PSAT1, Phosphoserine aminotransferase, Homo sapiens (entries 1 to 256 of 1280)

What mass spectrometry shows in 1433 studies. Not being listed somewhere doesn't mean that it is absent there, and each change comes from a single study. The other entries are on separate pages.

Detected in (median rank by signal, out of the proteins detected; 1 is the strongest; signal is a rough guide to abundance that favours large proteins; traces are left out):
  A2780 cells | #58 of 6100 (4 studies, 37 to 200)
  ACH-3P cells | #49 of 2600 (1 study)
  iPSC-derived midbrain progenitor cells | #99 of 6700 (1 study)
  differentiated neural progenitor cells | #96 of 5900 (1 study)
  IGROV1 cells | #92 of 5200 (1 study)
  LS180 cells | #150 of 11000 (1 study)
  pluripotent stem cells | #130 of 5600 (1 study)
  OV81.2 cells | #150 of 7200 (1 study)
  H4 neuroglioma cells | #110 of 3500 (1 study)
  NCH82 cells | #96 of 2600 (1 study)
  differentiated neurons | #110 of 3200 (1 study)
  OVSAHO cells | #140 of 5000 (1 study)
  Hep3B2.1-7 cells | #160 of 6600 (1 study)
  NT2-D1 cells | #140 of 4800 (1 study)
  dentate gyrus | #140 of 4900 (1 study)
  olfactory neuroepithelial cells | #110 of 2900 (1 study)
  HFFF2 cells | #170 of 6700 (1 study)
  mesangial cells | #180 of 6800 (1 study)
  Ramos cells | #150 of 4500 (5 studies, 96 to 370)
  olfactory bulb | #120 of 3000 (2 studies, 81 to 160)
  UPMD2 cells | #130 of 3200 (1 study)
  brainstem | #140 of 4000 (1 study)
  H4 cells | #160 of 5100 (1 study)
  U1 cells (Homo sapiens with Human immunodeficiency virus 1) | #180 of 6400 (1 study)
  iPSC-derived cardiomyocyte differentiation culture | #150 of 4400 (1 study)
  1321N1 cells | #240 of 11000 (1 study)
  LUHMES cells | #160 of 4700 (2 studies, 37 to 280)
  telencephalic organoids | #180 of 5900 (1 study)
  bone marrow mesenchymal stromal cells | #160 of 4800 (2 studies, 110 to 210)
  SaOS-2 cells | #170 of 5400 (2 studies, 120 to 230)
  NIH:OVCAR-3 cells | #170 of 4900 (1 study)
  LNCaP cells | #170 of 5000 (8 studies, middle half 80 to 200)
  UMRC-2 cells | #130 of 2400 (1 study)
  induced pluripotent stem cells | #210 of 7000 (20 studies, middle half 150 to 270)
  Huh-7 Lunet cells | #140 of 2700 (1 study)
  Huh7 cells (Homo sapiens with Severe acute respiratory syndrome coronavirus 2) | #200 of 5900 (2 studies, 160 to 240)
  cortical organoids | #180 of 4800 (5 studies, 110 to 810)
  embryonic stem cells | #220 of 7100 (6 studies, 83 to 600)
  OE19 cells | #150 of 3200 (1 study)
  DLD-1 cells | #160 of 3800 (9 studies, middle half 150 to 210)
  hepatocyte-like cells | #150 of 3300 (1 study)
  ACHN cells | #160 of 3400 (1 study)
  cancer-associated fibroblasts | #220 of 6700 (2 studies)
  HepG2 cells | #210 of 5800 (21 studies, middle half 150 to 350)
  cerebral organoids | #200 of 5400 (9 studies, middle half 110 to 240)
  HepAD38 cells | #190 of 4400 (1 study)
  iPSC-derived astrocytes (Homo sapiens with JC polyomavirus) | #250 of 7600 (1 study)
  92-1 cells | #150 of 2900 (1 study)
  neural stem cells | #260 of 8400 (2 studies, 190 to 330)
  urothelial cells | #250 of 7500 (1 study)
  IMR-90 cells | #250 of 7500 (1 study)
  cytotrophoblast progenitor cells | #160 of 2900 (1 study)
  MNT-1 cells | #220 of 5800 (2 studies, 130 to 310)
  trophectoderm-like cells | #280 of 8600 (1 study)
  2102Ep cells | #170 of 3200 (1 study)
  iPSC-derived retinal pigment epithelium | #260 of 7600 (1 study)
  RD cells | #260 of 7700 (2 studies, 240 to 280)
  MOLT-16 cells | #170 of 3400 (1 study)
  osteosarcoma cells | #250 of 7100 (1 study)
  cultured adipocytes | #230 of 6000 (1 study)
  A549 cells (Homo sapiens with Simian adenovirus Y25 with Severe acute respiratory syndrome coronavirus 2) | #240 of 6400 (1 study)
  retinal pigment epithelium | #260 of 7100 (1 study)
  DKFZ-BT40 cells | #230 of 5600 (1 study)
  SW48 cells | #180 of 3400 (1 study)
  urothelial cells (Homo sapiens with BK polyomavirus) | #270 of 7500 (1 study)
  KURAMOCHI cells | #220 of 5100 (1 study)
  SNU-C5 cells (Homo sapiens with Escherichia coli) | #300 of 9100 (1 study)
  SNU-C5 cells | #280 of 8000 (1 study)
  C3A cells | #190 of 3400 (1 study)
  CHME3 cells | #200 of 3800 (1 study)
  neural progenitor cells | #240 of 5700 (5 studies, 200 to 360)
  choroid plexus organoids | #260 of 6300 (1 study)
  A549-ACE2 cells | #240 of 5700 (3 studies, 240 to 470)
  frontal cortex | #190 of 3500 (6 studies, 150 to 690)
  low-grade serous ovarian carcinoma cell lines | #240 of 5500 (1 study)
  A549-ACE2 cells (Homo sapiens with Severe acute respiratory syndrome coronavirus 2) | #240 of 5700 (3 studies, 200 to 570)
  bone marrow stromal cells | #170 of 2800 (2 studies, 84 to 260)
  HAP1 cells | #280 of 7000 (12 studies, middle half 230 to 340)
  CA1 region of hippocampus | #250 of 5300 (1 study)
  NALM-6 cells | #300 of 8100 (1 study)
  Ishikawa cells | #250 of 5400 (2 studies, 230 to 270)
  VL-17A cells | #260 of 6100 (1 study)
  NT2 cells | #270 of 6100 (2 studies, 150 to 380)
  MDA-MB-468 cells | #260 of 5600 (5 studies, 160 to 430)
  143B cells | #230 of 4500 (1 study)
  neural stem cell spheroids | #180 of 2600 (1 study)
  brain | #240 of 4700 (5 studies, 210 to 560)
  SEM cells | #320 of 8100 (1 study)
  SW480 cells | #280 of 6500 (9 studies, middle half 270 to 400)
  glioblastoma tumor | #200 of 3100 (1 study)
  SK-MEL-147 cells | #310 of 8000 (1 study)
  Huh7 cells (Homo sapiens with SARS coronavirus) | #280 of 6500 (1 study)
  LS174T cells | #250 of 4700 (2 studies, 170 to 320)
  SGBS preadipocytes | #180 of 2600 (1 study)
  Hs 578T cells | #270 of 5600 (2 studies, 190 to 350)
  CCRF-CEM cells | #220 of 3600 (1 study)
  H9 embryonic stem cells | #250 of 4600 (1 study)
  anterior lens capsule | #270 of 5500 (1 study)
  iPS cells | #210 of 3400 (5 studies, 160 to 1000)
  iPSC-derived neural stem cells | #140 of 1500 (1 study)
  hESC-derived organoids | #310 of 7200 (1 study)
  ChiPS4 cells | #230 of 3900 (1 study)
  NCI-H1650 cells | #220 of 3300 (1 study)
  iPSC-derived neural stem cells (Homo sapiens with Dengue virus) | #140 of 1500 (1 study)
  SW620 cells | #270 of 5000 (6 studies, 220 to 310)
  HaCaT cells (Homo sapiens with Human alphaherpesvirus 1) | #290 of 5800 (1 study)
  pancreas | #200 of 2600 (7 studies, 130 to 2100)
  MDA-MB-231-LM2 cells | #290 of 5600 (1 study)
  iPSC-derived neural stem cells (Homo sapiens with Zika virus) | #150 of 1500 (1 study)
  SW1463 cells | #360 of 8600 (1 study)
  HFFF2 cells (Homo sapiens with Human betaherpesvirus 5) | #330 of 6800 (1 study)
  entorhinal cortex | #280 of 4800 (1 study)
  prostate cancer organoids | #340 of 7100 (1 study)
  K029A cells | #320 of 6600 (1 study)
  LNCaP AI cells | #330 of 6700 (1 study)
  BT40 cells | #280 of 4600 (1 study)
  Panc 10.05 cells | #300 of 5500 (1 study)
  293T cells | #300 of 5400 (2 studies, 170 to 420)
  CaOV3 cells | #290 of 5000 (1 study)
  brain organoids (Homo sapiens with Oropouche virus) | #300 of 5200 (1 study)
  white matter | #180 of 2000 (6 studies, 120 to 510)
  AML cells | #320 of 6200 (2 studies, 120 to 520)
  A-498 cells | #300 of 5300 (2 studies, 280 to 320)
  pancreatic duct-like organoids | #300 of 5200 (2 studies, 180 to 420)
  hippocampus | #270 of 4100 (4 studies, 200 to 310)
  glioma stem cells | #360 of 7000 (3 studies, 310 to 540)
  PL45 cells | #210 of 2500 (1 study)
  Jurkat cells | #320 of 5600 (19 studies, middle half 180 to 470)
  lymphoma cell lines | #410 of 9100 (1 study)
  ovarian carcinoma | #290 of 4400 (1 study)
  QBI-293 cells | #360 of 7000 (1 study)
  SW480 and SW620 cells | #260 of 3700 (1 study)
  NB1 cells | #400 of 8300 (2 studies, 280 to 520)
  MOLM-13 cells | #300 of 4800 (4 studies, 250 to 450)
  exocrine pancreas | #330 of 5800 (2 studies, 320 to 340)
  HaCaT cells | #210 of 2300 (10 studies, middle half 180 to 340)
  HCC1937 cells | #280 of 4100 (1 study)
  myoblasts (Homo sapiens with Zika virus) | #250 of 3300 (1 study)
  MAST109 cells | #420 of 8700 (1 study)
  SK-N-BE(2)-C cells | #300 of 4700 (1 study)
  PSN1 cells | #420 of 8900 (1 study)
  MKL-1 cells (Homo sapiens with Merkel cell polyomavirus) | #280 of 3900 (1 study)
  HEK293T cells | #320 of 5100 (48 studies, middle half 240 to 490)
  iPSC-derived neuronal cells | #400 of 7600 (1 study)
  Mast97 cells | #430 of 8700 (1 study)
  SUIT-2 cells | #220 of 2300 (2 studies, 170 to 270)
  substantia nigra | #260 of 3200 (4 studies, 130 to 670)
  neuroepithelial stem cells | #260 of 3200 (1 study)
  medulla oblongata | #250 of 2900 (1 study)
  SCaBER cells | #340 of 5400 (1 study)
  embryoid bodies | #390 of 7200 (1 study)
  HLE-B3 cells | #310 of 4600 (1 study)
  perirhinal cortex | #320 of 4900 (1 study)
  iPSC-derived podocytes | #270 of 3400 (1 study)
  BLM cells | #410 of 7700 (1 study)
  KM12SM cells | #390 of 6700 (1 study)
  WM239A cells | #400 of 7200 (1 study)
  SK-MEL-2 cells | #390 of 6600 (1 study)
  myoblasts | #250 of 2700 (2 studies)
  SNU-423 cells | #390 of 6600 (1 study)
  293T cells (Homo sapiens with Severe acute respiratory syndrome coronavirus 2) | #420 of 7600 (1 study)
  colorectal cancer organoids | #330 of 4600 (4 studies, 310 to 730)
  ventricular zone | #250 of 2600 (1 study)
  cancer cell lines | #400 of 6900 (2 studies, 180 to 640)
  BE(2)-C cells | #360 of 5400 (2 studies, 200 to 520)
  DU145 cells | #380 of 6200 (2 studies, 340 to 420)
  WM-266-4 cells | #240 of 2500 (1 study)
  A549 cells | #380 of 6200 (33 studies, middle half 290 to 580)
  MEL202 R625G-DEG cells | #440 of 7900 (1 study)
  MO3.13 cells | #210 of 1800 (4 studies, 26 to 320)
  dorsolateral prefrontal cortex | #260 of 2800 (1 study)
  Flp-In 293 cells | #440 of 7700 (1 study)
  A375 cells | #370 of 5600 (16 studies, middle half 310 to 450)
  bone marrow mesenchymal progenitor cells | #300 of 3500 (1 study)
  A431 cells | #400 of 6200 (4 studies, 220 to 730)
  iPSC-derived myoblasts | #380 of 5700 (1 study)
  primary hepatocytes | #360 of 4900 (3 studies, 280 to 490)
  cultured breast cell line | #430 of 6900 (1 study)
  iPSC-derived cardiac cells | #420 of 6800 (1 study)
  hippocampal graft (Homo sapiens with Mus musculus) | #450 of 7600 (1 study)
  cervical squamous cell carcinoma cells | #410 of 6300 (1 study)
  LNCaP-abl cells | #220 of 1900 (1 study)
  Hs68 cells | #180 of 1200 (1 study)
  Huh7 cells | #420 of 6500 (14 studies, middle half 220 to 760)
  premotor cortex | #320 of 3700 (1 study)
  NCI-H1975 cells | #390 of 5500 (2 studies, 370 to 410)
  N/TERT keratinocytes | #360 of 4700 (1 study)
  SK-N-BE(2) cells | #430 of 6600 (2 studies, 160 to 700)
  BT-549 cells | #410 of 5900 (4 studies, 91 to 480)
  melanoma | #460 of 7300 (3 studies, 280 to 2100)
  A549 cells (Homo sapiens with Severe acute respiratory syndrome coronavirus 2) | #340 of 4100 (4 studies, 260 to 530)
  SeAx cells | #320 of 3500 (1 study)
  786-O cells | #250 of 2200 (1 study)
  HEK293 Flp-In cells | #500 of 8400 (1 study)
  LGG275 astrocytoma cells | #400 of 5300 (1 study)
  KCNR cells | #510 of 8700 (1 study)
  lentoid bodies | #510 of 8700 (1 study)
  placenta barrier model | #460 of 7000 (1 study)
  MelJuso cells | #320 of 3400 (1 study)
  stem cell-derived cerebral organoids | #410 of 5600 (1 study)
  C-33 A cells | #200 of 1400 (1 study)
  SNU-387 cells | #440 of 6300 (2 studies, 390 to 490)
  coronary artery smooth muscle cells | #350 of 4000 (1 study)
  Caki-2 cells | #320 of 3300 (1 study)
  HCT116 cells | #400 of 5100 (34 studies, middle half 280 to 570)
  liver | #390 of 4700 (20 studies, middle half 310 to 480)
  Ewing sarcoma xenograft tumors (Homo sapiens with Mus musculus) | #420 of 5600 (1 study)
  temporal cortex | #390 of 4800 (2 studies, 350 to 430)
  HEK293 cells | #420 of 5300 (54 studies, middle half 270 to 660)
  Hs 766T cells | #280 of 2400 (2 studies, 230 to 330)
  H1688 cells | #270 of 2200 (1 study)
  MIA PaCa-2 cells | #410 of 5100 (13 studies, middle half 240 to 470)
  ovarian clear cell carcinoma cells | #450 of 6100 (1 study)
  HT-1080 cells | #410 of 5000 (5 studies, 150 to 940)
  H1299 cells | #500 of 7300 (3 studies, 340 to 540)
  meibomian gland carcinoma cells | #360 of 3800 (1 study)
  KM12C cells | #480 of 6800 (1 study)
  patient-derived tumoroids | #480 of 6600 (1 study)
  intestinal epithelial cell monolayers | #440 of 5500 (1 study)
  LN-229 cells | #320 of 2900 (1 study)
  SIG-M5 cells | #450 of 5800 (1 study)
  Burkitt lymphoma tumor | #420 of 4900 (1 study)
  RPMI-8226 cells | #470 of 6200 (2 studies, 430 to 510)
  A375R cells | #450 of 5600 (1 study)
  triple-negative breast cancer cells | #280 of 2300 (1 study)
  NCI-H660 cells | #580 of 9500 (1 study)
  fibroblasts (Homo sapiens with human cytomegalovirus) | #490 of 6600 (1 study)
  cultured cancer cells | #560 of 8300 (1 study)
  kidney tubular epithelial cells | #590 of 9200 (1 study)
  HPDE cells | #310 of 2500 (1 study)
  H460 cells | #430 of 4800 (2 studies, 130 to 730)
  SQ20B cells | #350 of 3200 (1 study)
  teratoma | #360 of 3400 (1 study)
  prefrontal cortex | #250 of 1600 (3 studies, 86 to 630)
  HMy2.C1R cells | #550 of 7700 (1 study)
  RD cells (Homo sapiens with Enterovirus A71) | #320 of 2600 (1 study)
  A549 cells (Homo sapiens with Influenza A virus) | #530 of 7100 (4 studies, 350 to 870)
  UM-UC-3 cells | #410 of 4100 (2 studies, 360 to 460)
  OECM-1 cells | #520 of 6700 (1 study)
  HL-60 cells | #430 of 4600 (6 studies, 210 to 740)
  GSC456 glioblastoma stem cells | #530 of 7000 (1 study)
  renal proximal tubular epithelial cells | #550 of 7500 (1 study)
  high-grade glioma | #370 of 3500 (2 studies, 350 to 400)
  COR-L24 cells | #590 of 8500 (1 study)
  hepatocytes | #380 of 3500 (7 studies, 250 to 690)
  renal proximal tubular epithelial cells (Homo sapiens with BK polyomavirus) | #560 of 7500 (1 study)
  AGS cells | #460 of 5300 (3 studies, 440 to 610)
  prostate tumor orthograft (Homo sapiens with Mus musculus) | #350 of 3000 (1 study)
  A431/CCKBR cells | #380 of 3500 (1 study)
  LM3 cells | #470 of 5300 (1 study)
  1BR3-hTERT cells | #560 of 7400 (1 study)
  giant cell tumor of bone cells | #550 of 7000 (1 study)
  T-REx-293 cells | #550 of 7100 (2 studies, 440 to 660)
  HUVEC-CS cells | #510 of 5900 (1 study)
  pancreatic stellate cells | #340 of 2600 (2 studies, 170 to 510)
  A673 cells | #510 of 5900 (2 studies, 120 to 900)